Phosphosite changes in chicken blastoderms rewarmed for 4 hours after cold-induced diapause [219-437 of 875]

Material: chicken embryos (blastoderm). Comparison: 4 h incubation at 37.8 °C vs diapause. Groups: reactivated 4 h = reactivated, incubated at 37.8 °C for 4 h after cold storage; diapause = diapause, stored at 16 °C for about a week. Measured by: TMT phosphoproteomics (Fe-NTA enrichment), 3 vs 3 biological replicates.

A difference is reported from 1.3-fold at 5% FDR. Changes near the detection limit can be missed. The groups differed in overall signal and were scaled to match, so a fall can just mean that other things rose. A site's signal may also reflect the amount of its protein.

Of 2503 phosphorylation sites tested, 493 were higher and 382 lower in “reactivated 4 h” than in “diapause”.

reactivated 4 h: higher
* SON T2027+S2038 – Uncharacterized protein [A0A3Q2TXG3]  1.8×, 3/3 agree
* UBAP2L T472 – Ubiquitin associated protein 2 like [A0A1D5P8V6]  1.8×, 3/3 agree
* FAM76B S195 – Family with sequence similarity 76 member B [F1NYM6]  1.8×, 3/3 agree
* A0A3Q2U2V1 S209 – Uncharacterized protein  1.8×, 3/3 agree
* E1BV10 S596 – Chromosome alignment maintaining phosphoprotein 1  1.8×, 3/3 agree
* MLLT1 S353+S355 – MLLT1 super elongation complex subunit [F1NLL5]  1.8×, 3/3 agree
* NCOR2 S899 – Nuclear receptor corepressor 2 [A0A3Q2UH07]  1.8×, 3/3 agree
* HECW2 S656 – HECT, C2 and WW domain containing E3 ubiquitin protein ligase 2 [F1NTZ8]  1.8×, 3/3 agree
* THRAP3 S694 – Uncharacterized protein [F1NY54]  1.8×, 3/3 agree
* KIAA1429 S173 – Vir like m6A methyltransferase associated [A0A1D5PLG6]  1.8×, 3/3 agree
* ZNF609 S434 – C2H2-type domain-containing protein [A0A1D5PJ02]  1.8×, 3/3 agree
* cPITSLRE S115 – Protein kinase [Q91013]  1.8×, 3/3 agree
* PPIG S724 – Peptidylprolyl isomerase G [E1C591]  1.8×, 3/3 agree
* BCLAF1 S178 – BCL2 associated transcription factor 1 [A0A1D5PC74]  1.8×, 3/3 agree
* H1-10 S39 – H1 histone family member X [A0A1D5PKI0]  1.8×, 3/3 agree
* L3MBTL3 S599+S601 – L3MBTL histone methyl-lysine binding protein 3 [A0A1D5PTN3]  1.8×, 3/3 agree
* A0A1D5P8D2 S841  1.8×, 3/3 agree
* FIP1L1 T242 – Fip1 domain-containing protein [E1BWP4]  1.8×, 3/3 agree
* PPIG T355 – Peptidylprolyl isomerase G [E1C591]  1.8×, 3/3 agree
* THOC5 S311+S313 – THO complex subunit 5 homolog [A0A1L1S0H5]  1.8×, 3/3 agree
* CLASP1 S576 – Cytoplasmic linker associated protein 1 [A0A1D5NYY2]  1.8×, 3/3 agree
* ATAD2B S918 – ATPase family AAA domain containing 2B [A0A1D5PXZ4]  1.8×, 3/3 agree
* RBM33 S900 – RNA binding motif protein 33 [A0A1D5PCJ6]  1.8×, 3/3 agree
* MCM4 S29 – DNA helicase [E1C2U4]  1.8×, 3/3 agree
* ERCC6L S1048+S1050 – ERCC excision repair 6 like, spindle assembly checkpoint helicase [F1NCD0]  1.8×, 3/3 agree
* A0A3Q2UPQ1 S85 – BTB domain-containing protein  1.8×, 3/3 agree
* HMGA1 S2+S9 – High mobility group A1b [Q6W8X3]  1.8×, 3/3 agree
* SERBP1 S25 – HABP4_PAI-RBP1 domain-containing protein [F1NYE5]  1.8×, 3/3 agree
* TOP2A S1546 – DNA topoisomerase 2-alpha [O42130]  1.8×, 3/3 agree
* PHIP S883+S884+S885 – Pleckstrin homology domain interacting protein [F1NXP9]  1.8×, 3/3 agree
* HNRNPA1 S6 – Uncharacterized protein [Q5ZLB3]  1.8×, 3/3 agree
* LARP1 S189+S193 – La ribonucleoprotein domain family member 1 [A0A3Q3ACZ0]  1.8×, 3/3 agree
* PHF3 S1676 – PHD finger protein 3 [A0A1D5NXL6]  1.8×, 3/3 agree
* SEC31B T821 – SEC31 homolog B, COPII coat complex component [A0A3Q2TX69]  1.7×, 3/3 agree
* RANBP1 T57+S58 – RanBD1 domain-containing protein [A0A3Q2TU27]  1.7×, 3/3 agree
* PTGES3 S134 – Prostaglandin E synthase 3 [Q90955]  1.7×, 3/3 agree
* TJP2 S317 – Uncharacterized protein [A0A1D5P943]  1.7×, 3/3 agree
* CEP131 S34 – Centrosomal protein 131 [A0A1D5NTB9]  1.7×, 3/3 agree
* PTGES3 S137 – Prostaglandin E synthase 3 [Q90955]  1.7×, 3/3 agree
* SMN S14 – Survival motor neuron protein [Q98SU9]  1.7×, 3/3 agree
* MED1 T1049 – Mediator of RNA polymerase II transcription subunit 1 [E1BUI5]  1.7×, 3/3 agree
* GPATCH8 S765+S767 – G-patch domain containing 8 [A0A1D5PKM3]  1.7×, 3/3 agree
* PRRC2C S2018 – Proline rich coiled-coil 2C [A0A3Q2U5P0]  1.7×, 3/3 agree
* ATF7IP S165 – Activating transcription factor 7-interacting protein 1 [Q5ZIE8]  1.7×, 3/3 agree
* NPM3 S131 – Nucleophosmin/nucleoplasmin 3 [A0A1D5PLH4]  1.7×, 3/3 agree
* CTR9 S1006+S1007 – CTR9 homolog, Paf1/RNA polymerase II complex component [E1C9K0]  1.7×, 3/3 agree
* CAAP1 S250 – Caspase activity and apoptosis inhibitor 1 [E1BSD0]  1.7×, 3/3 agree
* POM121C S134 – Uncharacterized protein [A0A3Q2UNF7]  1.7×, 3/3 agree
* MLLT1 S355 – MLLT1 super elongation complex subunit [F1NLL5]  1.7×, 3/3 agree
* TCP11L1 S49 – Uncharacterized protein [F1NSD6]  1.7×, 3/3 agree
* NCL S534 – Nucleolin [P15771]  1.7×, 3/3 agree
* MPHOSPH8 S317+S319 – Uncharacterized protein [F1P0K0]  1.7×, 3/3 agree
* CMTR1 S120 – Cap methyltransferase 1 [F1NAT2]  1.7×, 3/3 agree
* KIF13B S1473 – Kinesin family member 13B [A0A1D5P5B6]  1.7×, 3/3 agree
* TJP1 S1573 – Tight junction protein 1 [A0A1D5NWX9]  1.7×, 3/3 agree
* TRA2B S267 – Transformer-2 beta [Q9DDU8]  1.7×, 3/3 agree
* BCLAF1 S496 – BCL2 associated transcription factor 1 [A0A1D5PC74]  1.7×, 3/3 agree
* NOP14 S97 – NOP14 nucleolar protein [E1C936]  1.7×, 3/3 agree
* LOC776067 S1463 – Uncharacterized protein [A0A3Q2U8L2]  1.7×, 3/3 agree
* A0A3Q2TWU9 T185 – Uncharacterized protein  1.7×, 3/3 agree
* SSR1 S270 – Uncharacterized protein [F1P4F4]  1.7×, 3/3 agree
* LARP4B S868+S870 – La ribonucleoprotein domain family member 4B [A0A1D5P0V9]  1.7×, 3/3 agree
* TJP2 S1341 – Uncharacterized protein [A0A1D5P943]  1.7×, 3/3 agree
* RCJMB04_4k2 S487 – SAM domain-containing protein [Q5F3X7]  1.7×, 3/3 agree
* SPEN S2015 – Spen family transcriptional repressor [A0A1D5P140]  1.7×, 3/3 agree
* PATL1 S273 – PAT1 homolog 1, processing body mRNA decay factor [A0A1D5PJZ8]  1.7×, 3/3 agree
* SETD2 S307 – Histone-lysine N-methyltransferase [A0A3Q3AH13]  1.7×, 3/3 agree
* MCM4 S68 – DNA helicase [E1C2U4]  1.7×, 3/3 agree
* FAM21C S853 – CAP-ZIP_m domain-containing protein [F1NZV4]  1.7×, 3/3 agree
* BICC1 S588 – SAM domain-containing protein [A0A3Q2TSS5]  1.7×, 3/3 agree
* SEC61B S17 – Protein transport protein Sec61 subunit beta [F1NWX7]  1.7×, 3/3 agree
* RCJMB04_25f13 S626 – LisH domain-containing protein [Q5F3A3]  1.7×, 3/3 agree
* ZNF608 S1423 – Zinc finger protein 608 [F1P217]  1.7×, 3/3 agree
* RSL1D1 S338 – Uncharacterized protein [A0A1D5NWM7]  1.7×, 3/3 agree
* MGA S2853 – MAX dimerization protein MGA [A0A3Q2U217]  1.6×, 3/3 agree
* OGFR S467 – Opioid growth factor receptor [F1NEX4]  1.6×, 3/3 agree
* PATL2 S61 – PAT1 homolog 2 [F1NXG9]  1.6×, 3/3 agree
* LSM14A S146 – Uncharacterized protein [A0A3S5ZP92]  1.6×, 3/3 agree
* ZC3H18 S801 – Zinc finger CCCH-type containing 18 [E1C1G5]  1.6×, 3/3 agree
* CDCA2 S338 – PP1-binding domain-containing protein [A0A3Q3AKP0]  1.6×, 3/3 agree
* TCF3 S332 – BHLH domain-containing protein [A0A3Q2UEX3]  1.6×, 3/3 agree
* EPB41L3 T475 – Erythrocyte membrane protein band 4.1 like 3 [A0A1D5PTD2]  1.6×, 3/3 agree
* SALL4 S807+S809 – Uncharacterized protein [Q5F3B8]  1.6×, 3/3 agree
* RIF1 S1372+S1373 – Telomere-associated protein RIF1 [E1C2U2]  1.6×, 3/3 agree
* NCL S32+S33 – Nucleolin [P15771]  1.6×, 3/3 agree
* LOC100859276 S338 – RNA binding motif protein 4 [A0A1D5NXB3]  1.6×, 3/3 agree
* PDHA2 S244 – Pyruvate dehydrogenase E1 component subunit alpha [A0A1D5PEH3]  1.6×, 3/3 agree
* THRAP3 S243 – Uncharacterized protein [F1NY54]  1.6×, 3/3 agree
* ung S22 – Uracil-DNA glycosylase [Q8AYC6]  1.6×, 3/3 agree
* PBRM1 S601 – Protein polybromo-1 [A0A3Q2UJ59]  1.6×, 3/3 agree
* TJP1 T354 – Tight junction protein 1 [A0A1D5NWX9]  1.6×, 3/3 agree
* V9GW36 S725+S726+S728 – Alpha thalassemia/mental retardation syndrome  1.6×, 3/3 agree
* CZH18ORF25 S148+S150 – RNF111_N domain-containing protein [A0A1D5PPP4]  1.6×, 3/3 agree
* RPF2 S299 – Ribosome production factor 2 homolog [A0A1D5PVA3]  1.6×, 3/3 agree
* BCAR3 S306 – Fcf2 domain-containing protein [F1N8K1]  1.6×, 3/3 agree
* ATP2B1 T1150 – Plasma membrane calcium-transporting ATPase 1 [Q98SH2]  1.6×, 3/3 agree
* SIN3A S861 – HDAC_interact domain-containing protein [E1BX21]  1.6×, 3/3 agree
* RAB11FIP1 S342+S344 – RAB11 family interacting protein 1 [A0A3Q2U8V0]  1.6×, 3/3 agree
* TLE4 S206 – Uncharacterized protein [F1N9Y3]  1.6×, 3/3 agree
* A0A1D5PDV7 S104 – Uncharacterized protein  1.6×, 3/3 agree
* FIP1L1 S505 – Fip1 domain-containing protein [E1BWP4]  1.6×, 3/3 agree
* ARFGAP2 S208 – Arf-GAP domain-containing protein [A0A1D5PQF9]  1.6×, 3/3 agree
* RIF1 S2051 – Telomere-associated protein RIF1 [E1C2U2]  1.6×, 3/3 agree
* sirt1 S34 – NAD-dependent deacetylase SIRT1 [Q68BG0]  1.6×, 3/3 agree
* RIF1 S2086 – Telomere-associated protein RIF1 [E1C2U2]  1.6×, 3/3 agree
* PPP1R9B S292 – Uncharacterized protein [A0A1D5PQD8]  1.6×, 3/3 agree
* V9GW36 S746 – Alpha thalassemia/mental retardation syndrome  1.6×, 3/3 agree
* DTNA S563 – Dystrobrevin alpha [A0A1D5NXN6]  1.6×, 3/3 agree
* NDRG1 T346 – N-myc downstream regulated 1 [A0A3Q3A8D7]  1.6×, 3/3 agree
* EIF3B S144+S146+S156 – Eukaryotic translation initiation factor 3 subunit B [A0A1D5PW68]  1.6×, 3/3 agree

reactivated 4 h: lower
* NSFL1C S185 – NSFL1 cofactor p47 [A0A452J7Z5]  1.6×, 3/3 agree
* HNRNPA1 S285 – Uncharacterized protein [Q5ZLB3]  1.6×, 3/3 agree
* AK2 S263 – Adenylate kinase 2, mitochondrial [A0A3Q2UBA1]  1.6×, 3/3 agree
* TPM1 S252 – Tropomyosin alpha-1 chain [A0A452J839]  1.6×, 3/3 agree
* VTG3 S1046+S1047 – Vitellogenin-3 [A0A3Q2U347]  1.6×, 3/3 agree
* VTG3 S150+S151 – Vitellogenin-3 [Q91025]  1.6×, 3/3 agree
* P02752 S214 – Riboflavin-binding protein  1.6×, 3/3 agree
* OXSR1 S339 – Oxidative stress responsive kinase 1 [A0A3Q2U9U9]  1.6×, 3/3 agree
* RCJMB04_3f2 S602+S605 – HTH La-type RNA-binding domain-containing protein [Q5F449]  1.6×, 3/3 agree
* Q6LAP0 S5 – Transthyretin  1.6×, 3/3 agree
* PIT S125 [Q98TD1]  1.6×, 3/3 agree
* NOLC1 S640 – Nucleolar and coiled-body phosphoprotein 1 [A0A1D5PUU2]  1.6×, 3/3 agree
* PRRC2B S1474+S1478 – Proline rich coiled-coil 2B [A0A3Q2UAD0]  1.6×, 3/3 agree
* OPTN S452 – Optineurin [Q90Z16]  1.6×, 3/3 agree
* DKK3 S327 – Dickkopf-related protein 3 [F1NRD7]  1.6×, 3/3 agree
* CAST S676+S677 – Uncharacterized protein [A0A3Q2U6J9]  1.6×, 3/3 agree
* OSTM1 S294+S297 – Uncharacterized protein [Q5ZMW4]  1.6×, 3/3 agree
* E1C0J8 S541+T545 – Ess-2 splicing factor homolog  1.6×, 3/3 agree
* PPP6R2 S297 – Protein phosphatase 6 regulatory subunit 2 [A0A1D5P3R3]  1.6×, 3/3 agree
* TMF1 S352+S356 – TATA element modulatory factor 1 [F1NHB9]  1.6×, 3/3 agree
* VTG3 S1046 – Vitellogenin-3 [A0A3Q2U347]  1.6×, 3/3 agree
* VTG3 S292+S296+S300 – Vitellogenin-3 [Q91025]  1.6×, 3/3 agree
* AHCTF1 T1799 – Uncharacterized protein [A0A3Q2U0K2]  1.6×, 3/3 agree
* P02752 S213+S214 – Riboflavin-binding protein  1.6×, 3/3 agree
* HSPBP1 T321 – Uncharacterized protein [A0A1D5P628]  1.6×, 3/3 agree
* MISP S827 – Uncharacterized protein [A0A3Q2UCA1]  1.6×, 3/3 agree
* EPB41L3 S449 – Erythrocyte membrane protein band 4.1 like 3 [A0A1D5PTD2]  1.6×, 3/3 agree
* NSRP1 S33 – Nuclear speckle splicing regulatory protein 1 [F1P283]  1.6×, 3/3 agree
* FBXL20 T411 – F-box and leucine rich repeat protein 20 [A0A1D5PYG2]  1.6×, 3/3 agree
* RAB11FIP1 S819 – RAB11 family interacting protein 1 [A0A3Q2U8V0]  1.6×, 3/3 agree
* E1C0J8 T506 – Ess-2 splicing factor homolog  1.6×, 3/3 agree
* HSF3 S216 – Heat shock factor protein 3 [A0A3Q2UHT8]  1.6×, 3/3 agree
* DNAJA4 S377 – DnaJ heat shock protein family (Hsp40) member A4 [A0A1D5NYA8]  1.6×, 3/3 agree
* AKAP12 S528 – A-kinase anchoring protein 12 [A0A1D5PLE4]  1.6×, 3/3 agree
* AKAP12 T466 – A-kinase anchoring protein 12 [A0A1D5PLE4]  1.6×, 3/3 agree
* VTG3 S158 – Vitellogenin-3 [Q91025]  1.6×, 3/3 agree
* VTG3 S162+S168+S169 – Vitellogenin-3 [Q91025]  1.6×, 3/3 agree
* AKAP12 S1733 – A-kinase anchoring protein 12 [A0A1D5PLE4]  1.6×, 3/3 agree
* GOLGA4 S46 – Golgin A4 [A0A1D5PNT3]  1.6×, 3/3 agree
* BCAR3 S472+S475+S483 – Fcf2 domain-containing protein [F1N8K1]  1.6×, 3/3 agree
* ERBIN S839 – Erbb2 interacting protein [A0A1D5P2M9]  1.5×, 3/3 agree
* FGA S336 – Fibrinogen alpha chain [P14448]  1.5×, 3/3 agree
* PRKAB1 S111 – 5'AMP-activated protein kinase beta-1 non-catalytic subunit [Q27IP4]  1.5×, 3/3 agree
* APC S2544 – APC regulator of WNT signaling pathway [A0A1D5PC88]  1.5×, 3/3 agree
* HYPK S38 – Uncharacterized protein [E1BWS9]  1.5×, 3/3 agree
* TPTE T204+T207+S214 – Uncharacterized protein [E1BUX1]  1.5×, 3/3 agree
* SLC15A4 S302 – Solute carrier family 15 member 4 [F1NG54]  1.5×, 3/3 agree
* EIF4EBP1 T42+T47 – Eukaryotic translation initiation factor 4E binding protein 1 [E1C115]  1.5×, 3/3 agree
* LASP1 S146 – LIM and SH3 protein 1 [D2Z1L9]  1.5×, 3/3 agree
* ADGRL2 S1459 – Uncharacterized protein [A0A1D5PT55]  1.5×, 3/3 agree
* SPIA9 S42 – SERPIN domain-containing protein [A0A1L1RRQ8]  1.5×, 3/3 agree
* RRAGC S105 – Uncharacterized protein [A0A1D5PLJ0]  1.5×, 3/3 agree
* CHERP S920+T922 – Uncharacterized protein [F1NDZ9]  1.5×, 3/3 agree
* SLC2A14 S474+S475 – MFS domain-containing protein [F1NTJ1]  1.5×, 3/3 agree
* VTG1 S1615 – Vitellogenin-1 [A0A1D5NUW2]  1.5×, 3/3 agree
* OPTN S214 – Optineurin [Q90Z16]  1.5×, 3/3 agree
* EIF4EBP2 T68 – Uncharacterized protein [A0A1L1RKV7]  1.5×, 3/3 agree
* OVA S345+S354 – OVA [A0A2H4Y8B6]  1.5×, 3/3 agree
* RCJMB04_25f13 S575 – LisH domain-containing protein [Q5F3A3]  1.5×, 3/3 agree
* P02752 S205+S208+S213 – Riboflavin-binding protein  1.5×, 3/3 agree
* ALB S294 – Albumin [P19121]  1.5×, 3/3 agree
* SYTL2 S242+T243 – Synaptotagmin like 2 [A0A1D5P4T1]  1.5×, 3/3 agree
* FTH S180 – Ferritin heavy chain [P08267]  1.5×, 3/3 agree
* RCJMB04_4l18 S118 – PEST proteolytic signal-containing nuclear protein [Q5ZLV1]  1.5×, 3/3 agree
* BUD13 S456+S458 – BUD13 homolog [A0A1D5PGI9]  1.5×, 3/3 agree
* CAST S236 – Uncharacterized protein [A0A3Q2U6J9]  1.5×, 3/3 agree
* TCOF1 T297 – LisH domain-containing protein [F1NRG3]  1.5×, 3/3 agree
* HSF3 S242 – Heat shock factor protein 3 [A0A3Q2UHT8]  1.5×, 3/3 agree
* JC7 S14 – JC7 [Q76MF7]  1.5×, 3/3 agree
* MAP4 S767 – Microtubule-associated protein [A0A1D5NW88]  1.5×, 3/3 agree
* TANC1 S269 – Tetratricopeptide repeat, ankyrin repeat and coiled-coil containing 1 [E1C607]  1.5×, 3/3 agree
* MARCKSL1 S129+S132 – Uncharacterized protein [Q5ZKS0]  1.5×, 3/3 agree
* A0A3Q2U7J0 S902 – Uncharacterized protein  1.5×, 3/3 agree
* SRSF2 T25 – Serine/arginine-rich splicing factor 2 [P30352]  1.5×, 3/3 agree
* OXR1 S217 – Oxidation resistance 1 [A0A3Q2U7S2]  1.5×, 3/3 agree
* VTG3 S296 – Vitellogenin-3 [Q91025]  1.5×, 3/3 agree
* VTG3 T1045 – Vitellogenin-3 [A0A3Q2U347]  1.5×, 3/3 agree
* RSRC1 S32 – Arginine and serine rich coiled-coil 1 [A0A1D5PL94]  1.5×, 3/3 agree
* PDAP1 S19 – PDGFA associated protein 1 [A0A1D5PS70]  1.5×, 3/3 agree
* GJA1 S305 – Gap junction alpha-1 protein [P14154]  1.5×, 3/3 agree
* P02752 S204 – Riboflavin-binding protein  1.5×, 3/3 agree
* ATF7IP S292+S293 – Activating transcription factor 7-interacting protein 1 [Q5ZIE8]  1.5×, 3/3 agree
* C17H9orf78 S261 – Chromosome 9 open reading frame 78 [F1P4D4]  1.5×, 3/3 agree
* TMX4 S365 – Thioredoxin domain-containing protein [R4GFY2]  1.5×, 3/3 agree
* VTG3 T1670+S1680 – Vitellogenin-3 [A0A3Q2U347]  1.5×, 3/3 agree
* TFEW S211 – Ovotransferrin [Q4ADG4]  1.5×, 3/3 agree
* ENO1 S272 – Alpha-enolase [A0A1L1RQQ0]  1.5×, 3/3 agree
* VAT1 S62 – Vesicle amine transport 1 [A0A3Q2TVY3]  1.5×, 3/3 agree
* GBF1 S1778 – Golgi brefeldin A resistant guanine nucleotide exchange factor 1 [F1NGJ3]  1.5×, 3/3 agree
* VTG1 S1613+S1614 – Vitellogenin-1 [A0A1D5NUW2]  1.5×, 3/3 agree
* MAP2K4 S107 – Mitogen-activated protein kinase kinase 4 [A0A1D5NVP0]  1.5×, 3/3 agree
* NCOA4 S284 – Uncharacterized protein [Q5ZMB1]  1.5×, 3/3 agree
* GJA1 S324+T325 – Gap junction alpha-1 protein [P14154]  1.5×, 3/3 agree
* TP53BP1 T1136+S1137+S1146 – Tumor protein p53 binding protein 1 [A0A1D5P3K1]  1.5×, 3/3 agree
* VTG3 S1626 – Vitellogenin-3 [A0A3Q2U347]  1.5×, 3/3 agree
* TTC1 S83 – Tetratricopeptide repeat domain 1 [E1BWM0]  1.5×, 3/3 agree
* MARCKSL1 S14 – Uncharacterized protein [Q5ZKS0]  1.5×, 3/3 agree
* YAP1 T118 – Transcriptional coactivator YAP1 [A0A1D5PM63]  1.5×, 3/3 agree
* LOC430303 S1977 – Uncharacterized protein [F1NCJ5]  1.4×, 3/3 agree
* C4H4ORF46 S28 – Chromosome 4 open reading frame 46 [A0A3Q2TUF3]  1.4×, 3/3 agree
* JC7 S19 – JC7 [Q76MF7]  1.4×, 3/3 agree
* HMGN1 S4 – Uncharacterized protein [F1P0C0]  1.4×, 3/3 agree
* GLCCI1 S93 – Uncharacterized protein [A0A1D5P8W6]  1.4×, 3/3 agree
* RB1 S779+T784 – Retinoblastoma-associated protein [A0A3Q2U5J4]  1.4×, 3/3 agree
* SCAF11 S571 – RING-type domain-containing protein [A0A1D5PYN0]  1.4×, 3/3 agree
* ALS2 T505 – Alsin Rho guanine nucleotide exchange factor ALS2 [E1BX75]  1.4×, 3/3 agree
* VTG1 S1613+S1614+S1615 – Vitellogenin-1 [A0A1D5NUW2]  1.4×, 3/3 agree
* DGCR8 S273+S277 – DGCR8 microprocessor complex subunit [A0A1D5PPX8]  1.4×, 3/3 agree
* RYBP S123+S130 – RING1 and YY1 binding protein [A0A1D5PYG9]  1.4×, 3/3 agree